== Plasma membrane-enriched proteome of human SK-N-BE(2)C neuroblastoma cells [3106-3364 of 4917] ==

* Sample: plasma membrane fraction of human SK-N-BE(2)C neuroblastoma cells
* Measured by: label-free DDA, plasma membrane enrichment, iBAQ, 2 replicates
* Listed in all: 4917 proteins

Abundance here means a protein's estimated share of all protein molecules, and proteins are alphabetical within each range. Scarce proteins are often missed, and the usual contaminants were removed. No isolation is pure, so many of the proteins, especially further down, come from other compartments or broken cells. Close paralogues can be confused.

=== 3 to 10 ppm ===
gene	protein
AAGAB	Alpha- and gamma-adaptin-binding protein p34
AARSD1	Alanyl-tRNA editing protein Aarsd1
ABHD16A	Phosphatidylserine lipase ABHD16A
ACADSB	Short/branched chain specific acyl-CoA dehydrogenase, mitochondrial
ACBD3	Golgi resident protein GCP60
ACTR10	Actin-related protein 10
ACTR3B	Actin-related protein 3B
ACVR1	Activin receptor type-1
ACVRL1	Activin receptor type-1-like
ADGRB3	Adhesion G protein-coupled receptor B3
ADK	Adenosine kinase
AFAP1	Actin filament-associated protein 1
AKAP8	A-kinase anchor protein 8
ALG10/ALG10B	Dol-P-Glc:Glc(2)Man(9)GlcNAc(2)-PP-Dol alpha-1,2-glucosyltransferase
AMOTL1	Angiomotin-like protein 1
API5	Apoptosis inhibitor 5
ARFGAP1	ADP-ribosylation factor GTPase-activating protein 1
ARFIP1	Arfaptin-1
ARHGAP1	Rho GTPase-activating protein 1
ARL10	ADP-ribosylation factor-like protein 10
ARL13B	ADP-ribosylation factor-like protein 13B
ARMC9	LisH domain-containing protein ARMC9
ATPAF1	ATP synthase mitochondrial F1 complex assembly factor 1
AVL9	Late secretory pathway protein AVL9 homolog
BAG5	BAG family molecular chaperone regulator 5
BAZ1B	Tyrosine-protein kinase BAZ1B
BIN1	Myc box-dependent-interacting protein 1
BSCL2	Seipin
BTN2A1	Butyrophilin subfamily 2 member A1
C11orf96	Uncharacterized protein C11orf96
C1orf226	Uncharacterized protein C1orf226
CAPRIN1	Caprin-1
CARM1	Histone-arginine methyltransferase CARM1
CDC42BPB	Serine/threonine-protein kinase MRCK beta
CDC5L	Cell division cycle 5-like protein
CDK16	Cyclin-dependent kinase 16
CDK2	Cyclin-dependent kinase 2
CELF1	CUGBP Elav-like family member 1
CERS5	Ceramide synthase 5
CHD4	Chromodomain-helicase-DNA-binding protein 4
CHODL	Chondrolectin
CIAO2B	Cytosolic iron-sulfur assembly component 2B
CIAPIN1	Anamorsin
CIB1	Calcium and integrin-binding protein 1
COA7	Cytochrome c oxidase assembly factor 7
COASY	Bifunctional coenzyme A synthase
COG8	Conserved oligomeric Golgi complex subunit 8
COL6A1	Collagen alpha-1(VI) chain
COMMD3	COMM domain-containing protein 3
CORO2A	Coronin-2A
COX11	Cytochrome c oxidase assembly protein COX11, mitochondrial
CPNE2	Copine-2
CRTAP	Cartilage-associated protein
CTDSPL2	CTD small phosphatase-like protein 2
CYP2U1	Cytochrome P450 2U1
DARS2	Aspartate--tRNA ligase, mitochondrial
DDX10	Probable ATP-dependent RNA helicase DDX10
DDX27	Probable ATP-dependent RNA helicase DDX27
DDX49	Probable ATP-dependent RNA helicase DDX49
DDX52	Probable ATP-dependent RNA helicase DDX52
DDX56	Probable ATP-dependent RNA helicase DDX56
DERA	Deoxyribose-phosphate aldolase
DLGAP4	Disks large-associated protein 4
DMAC2	Distal membrane-arm assembly complex protein 2
DNAJB14	DnaJ homolog subfamily B member 14
DNAJC16	DnaJ homolog subfamily C member 16
DPY19L3	Protein C-mannosyl-transferase DPY19L3
ECPAS	Proteasome adapter and scaffold protein ECM29
EFCAB14	EF-hand calcium-binding domain-containing protein 14
EHD4	EH domain-containing protein 4
EIF2B2	Translation initiation factor eIF2B subunit beta
EIF2B3	Translation initiation factor eIF2B subunit gamma
EIF4B	Eukaryotic translation initiation factor 4B
ELP3	Elongator complex protein 3
EMG1	Ribosomal RNA small subunit methyltransferase NEP1
ENTPD6	Ectonucleoside triphosphate diphosphohydrolase 6
EPB41L4A	Band 4.1-like protein 4A
ERC1	ELKS/Rab6-interacting/CAST family member 1
ERMP1	Endoplasmic reticulum metallopeptidase 1
EXOSC1	Exosome complex component CSL4
EXT2	Exostosin-2
FAF1	FAS-associated factor 1
FAM163A	Protein FAM163A
FAM167A	Protein FAM167A
FAM234B	Protein FAM234B
FAM98A	Protein FAM98A
FBXW11	F-box/WD repeat-containing protein 11
FLAD1	FAD synthase
FLNB	Filamin-B
FSD1	Fibronectin type III and SPRY domain-containing protein 1
FTSJ1	tRNA (cytidine(32)/guanosine(34)-2'-O)-methyltransferase
GCSH	Glycine cleavage system H protein, mitochondrial
GIGYF2	GRB10-interacting GYF protein 2
GM2A	Ganglioside GM2 activator
GNPAT	Dihydroxyacetone phosphate acyltransferase
GOLGA2	Golgin subfamily A member 2
GRIK2	Glutamate receptor ionotropic, kainate 2
GRPEL1	GrpE protein homolog 1, mitochondrial
GUSB	Beta-glucuronidase
HNRNPF	Heterogeneous nuclear ribonucleoprotein F
HNRNPLL	Heterogeneous nuclear ribonucleoprotein L-like
IFIT5	Interferon-induced protein with tetratricopeptide repeats 5
IGFBP7	Insulin-like growth factor-binding protein 7
IQCB1	IQ calmodulin-binding motif-containing protein 1
ISG15	Ubiquitin-like protein ISG15
ITCH	E3 ubiquitin-protein ligase Itchy homolog
KCNQ5	Potassium voltage-gated channel subfamily KQT member 5
KCNT1	Potassium channel subfamily T member 1
KDELR1	ER lumen protein-retaining receptor 1
KIF3B	Kinesin-like protein KIF3B
KRR1	KRR1 small subunit processome component homolog
LETMD1	LETM1 domain-containing protein 1
LIMD2	LIM domain-containing protein 2
LLGL1	Lethal(2) giant larvae protein homolog 1
LRP6	Low-density lipoprotein receptor-related protein 6
MACF1	Microtubule-actin cross-linking factor 1, isoforms 1/2/3/4/5
MANSC1	MANSC domain-containing protein 1
MAP2K1	Dual specificity mitogen-activated protein kinase kinase 1
MAP7D1	MAP7 domain-containing protein 1
MCM6	DNA replication licensing factor MCM6
MCRIP1	Mapk-regulated corepressor-interacting protein 1
MDC1	Mediator of DNA damage checkpoint protein 1
MELK	Maternal embryonic leucine zipper kinase
MIA2	Melanoma inhibitory activity protein 2
MKI67	Proliferation marker protein Ki-67
MMAB	Corrinoid adenosyltransferase MMAB
MMP15	Matrix metalloproteinase-15
MRPL52	Large ribosomal subunit protein mL52
MRPS26	Small ribosomal subunit protein mS26
MRPS6	Small ribosomal subunit protein bS6m
NAA50	N-alpha-acetyltransferase 50
NAF1	H/ACA ribonucleoprotein complex non-core subunit NAF1
NAXE	NAD(P)H-hydrate epimerase
NCBP1	Nuclear cap-binding protein subunit 1
NCOA4	Nuclear receptor coactivator 4
NELFB	Negative elongation factor B
NIT2	Omega-amidase NIT2
NLN	Neurolysin, mitochondrial
NPLOC4	Nuclear protein localization protein 4 homolog
NUDCD3	NudC domain-containing protein 3
NUDT16	U8 snoRNA-decapping enzyme
NUMB	Protein numb homolog
NUP35	Nucleoporin NUP35
NXF1	Nuclear RNA export factor 1
OLFM3	Noelin-3
OSBPL3	Oxysterol-binding protein-related protein 3
PACSIN2	Protein kinase C and casein kinase substrate in neurons protein 2
PAK1IP1	p21-activated protein kinase-interacting protein 1
PAK4	Serine/threonine-protein kinase PAK 4
PAM	Peptidyl-glycine alpha-amidating monooxygenase
PBXIP1	Pre-B-cell leukemia transcription factor-interacting protein 1
PDLIM5	PDZ and LIM domain protein 5
PDRG1	p53 and DNA damage-regulated protein 1
PDZD11	PDZ domain-containing protein 11
PGLS	6-phosphogluconolactonase
PGP	Glycerol-3-phosphate phosphatase
PHF5A	PHD finger-like domain-containing protein 5A
PHLDA1	Pleckstrin homology-like domain family A member 1
PIGO	GPI ethanolamine phosphate transferase 3, catalytic subunit
PIGQ	Phosphatidylinositol N-acetylglucosaminyltransferase subunit Q
PIP5K1A	Phosphatidylinositol 4-phosphate 5-kinase type-1 alpha
PIR	Pirin
PLGRKT	Plasminogen receptor (KT)
PLK1	Serine/threonine-protein kinase PLK1
PLPP3	Phospholipid phosphatase 3
PLS1	Plastin-1
PMPCB	Mitochondrial-processing peptidase subunit beta
POLE3	DNA polymerase epsilon subunit 3
POLR2D	DNA-directed RNA polymerase II subunit RPB4
POLRMT	DNA-directed RNA polymerase, mitochondrial
PPIE	Peptidyl-prolyl cis-trans isomerase E
PPM1F	Protein phosphatase 1F
PPP6R1	Serine/threonine-protein phosphatase 6 regulatory subunit 1
PRPF4	U4/U6 small nuclear ribonucleoprotein Prp4
PRPSAP2	Phosphoribosyl pyrophosphate synthase-associated protein 2
PRRC1	Protein PRRC1
PSMD14	26S proteasome non-ATPase regulatory subunit 14
RAB30	Ras-related protein Rab-30
RAB36	Ras-related protein Rab-36
RABL6	Rab-like protein 6
RAC2	Ras-related C3 botulinum toxin substrate 2
RBM34	RNA-binding protein 34
RCC1	Regulator of chromosome condensation
RHOQ	Rho-related GTP-binding protein RhoQ
RNF170	E3 ubiquitin-protein ligase RNF170
RNPEP	Aminopeptidase B
RPA1	Replication protein A 70 kDa DNA-binding subunit
RPS6KA3	Ribosomal protein S6 kinase alpha-3
RRM1	Ribonucleoside-diphosphate reductase large subunit
RUFY3	Protein RUFY3
SAR1B	Small COPII coat GTPase SAR1B
SARNP	SAP domain-containing ribonucleoprotein
SCAF4	SR-related and CTD-associated factor 4
SCARF2	Scavenger receptor class F member 2
SDHAF2	Succinate dehydrogenase assembly factor 2, mitochondrial
SEH1L	Nucleoporin SEH1
SELENON	Selenoprotein N
SF3A1	Splicing factor 3A subunit 1
SH3GLB2	Endophilin-B2
SLC25A20	Mitochondrial carnitine/acylcarnitine carrier protein
SLC26A6	Solute carrier family 26 member 6
SLC2A8	Solute carrier family 2, facilitated glucose transporter member 8
SLC37A4	Glucose-6-phosphate exchanger SLC37A4
SLC38A3	Sodium-coupled neutral amino acid transporter 3
SLC39A11	Zinc transporter ZIP11
SLC45A4	Solute carrier family 45 member 4
SLC9B2	Sodium/hydrogen exchanger 9B2
SLCO3A1	Solute carrier organic anion transporter family member 3A1
SLCO4A1	Solute carrier organic anion transporter family member 4A1
SMARCD1	SWI/SNF-related matrix-associated actin-dependent regulator of chromatin subfamily D member 1
SMC1A	Structural maintenance of chromosomes protein 1A
SMPD4	Sphingomyelin phosphodiesterase 4
SMU1	WD40 repeat-containing protein SMU1
SPC24	Kinetochore protein Spc24
SRSF5	Serine/arginine-rich splicing factor 5
STRN4	Striatin-4
SUCLA2	Succinate--CoA ligase [ADP-forming] subunit beta, mitochondrial
SUPV3L1	ATP-dependent RNA helicase SUPV3L1, mitochondrial
SYMPK	Symplekin
SYNPO	Synaptopodin
TAOK2	Serine/threonine-protein kinase TAO2
TBP	TATA-box-binding protein
TCAF1	TRPM8 channel-associated factor 1
TCEA1	Transcription elongation factor A protein 1
TCOF1	Treacle protein
TFB2M	Dimethyladenosine transferase 2, mitochondrial
TFCP2	Alpha-globin transcription factor CP2
THOC3	THO complex subunit 3
THOP1	Thimet oligopeptidase
TIMM8B	Mitochondrial import inner membrane translocase subunit Tim8 B
TJP1	Tight junction protein 1
TMEM223	Transmembrane protein 223
TMEM259	Membralin
TMEM38B	Trimeric intracellular cation channel type B
TOP2B	DNA topoisomerase 2-beta
TOR2A	Torsin-2A
TRA2B	Transformer-2 protein homolog beta
TRIM36	E3 ubiquitin-protein ligase TRIM36
TTYH2	Protein tweety homolog 2
TUSC3	Dolichyl-diphosphooligosaccharide--protein glycosyltransferase subunit TUSC3
UACA	Uveal autoantigen with coiled-coil domains and ankyrin repeats
UBQLN4	Ubiquilin-4
UGDH	UDP-glucose 6-dehydrogenase
UGP2	UTP--glucose-1-phosphate uridylyltransferase
UQCC4	Ubiquinol-cytochrome c reductase complex assembly factor 4
USP10	Ubiquitin carboxyl-terminal hydrolase 10
USP30	Ubiquitin carboxyl-terminal hydrolase 30
USP9X	Ubiquitin carboxyl-terminal hydrolase 9X
UTP14A	U3 small nucleolar RNA-associated protein 14 homolog A
UTP20	Small subunit processome component 20 homolog
VPS16	Vacuolar protein sorting-associated protein 16 homolog
VPS25	Vacuolar protein-sorting-associated protein 25
VPS33A	Vacuolar protein sorting-associated protein 33A
VPS37A	Vacuolar protein sorting-associated protein 37A
WDR11	WD repeat-containing protein 11
WDR3	WD repeat-containing protein 3
XPO6	Exportin-6
YARS2	Tyrosine--tRNA ligase, mitochondrial
ZNF326	DBIRD complex subunit ZNF326